# Macaca mulatta CNTN1 (Contactin-1)

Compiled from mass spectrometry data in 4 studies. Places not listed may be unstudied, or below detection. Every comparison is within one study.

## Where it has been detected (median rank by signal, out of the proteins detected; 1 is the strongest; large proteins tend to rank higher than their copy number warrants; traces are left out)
- frontal pole | rank 110 of 6000 (1 study)
- hypothalamus | rank 130 of 6100 (1 study)
- superior temporal gyrus | rank 140 of 6000 (1 study)
- hippocampus | rank 140 of 5800 (1 study)
- supramarginal gyrus | rank 180 of 6200 (1 study)
- cerebrospinal fluid | rank 72 of 750 (1 study)
- entorhinal cortex | rank 220 of 1300 (1 study)
- dorsolateral prefrontal cortex | rank 210 of 1100 (1 study)
- primary visual cortex | rank 240 of 1200 (1 study)
- carotid artery | rank 1400 of 4500 (1 study)
- adrenal gland | rank 2000 of 7100 (1 study)
- aortic arch | rank 1600 of 4800 (1 study)
- pituitary gland | rank 2200 of 7200 (1 study)
- stomach | rank 3300 of 6600 (1 study)
- fallopian tube | rank 3300 of 6400 (1 study)
- uterus | rank 2900 of 4800 (1 study)
- duodenum | rank 4000 of 5900 (1 study)
- cecum | rank 4500 of 6500 (1 study)

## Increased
- elderly (23-27 years) vs juvenile (3 years) — aortic arch of female rhesus macaques — 2.2× (n=4)

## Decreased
- gestation day 110 vs day 85 — albumin-depleted amniotic fluid from pregnant rhesus macaques — 1.9× (n=7)
- gestation day 135 vs day 85 — albumin-depleted amniotic fluid from pregnant rhesus macaques — 2.3× (n=7)